Title: PRPSAP1 (Phosphoribosyl pyrophosphate synthase-associated protein 1), Bos taurus

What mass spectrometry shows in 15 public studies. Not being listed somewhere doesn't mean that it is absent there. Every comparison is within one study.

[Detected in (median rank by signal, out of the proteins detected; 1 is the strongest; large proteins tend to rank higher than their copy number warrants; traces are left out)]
arcuate nucleus | #930 of 4300 (1 study)
liver | #450 of 720 (1 study)
myoblasts | #1300 of 4800 (1 study)
kidney | #1300 of 5200 (1 study)
blastocyst | #860 of 2200 (2 studies, 850 to 870)
granulosa cells | #1400 of 4100 (1 study)
sperm | #940 of 1700 (3 studies, 810 to 1700)
testis | #1700 of 4400 (1 study)
anterior pituitary | #1600 of 3800 (1 study)
MDBK cells | #1700 of 3100 (1 study)
MDBK cells (Bos taurus with Caprine alphaherpesvirus 1) | #1800 of 3100 (1 study)

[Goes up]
pools of 4 in vivo-developed embryos from Holstein donor cows; blastocyst vs 8-12 cell stage: 7.1-fold (n=4)

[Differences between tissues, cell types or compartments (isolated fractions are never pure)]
insoluble fraction of lens cortex fiber cells from bovine lenses; outer cortex region 2 vs inner cortex: 1.6-fold lower (n=4)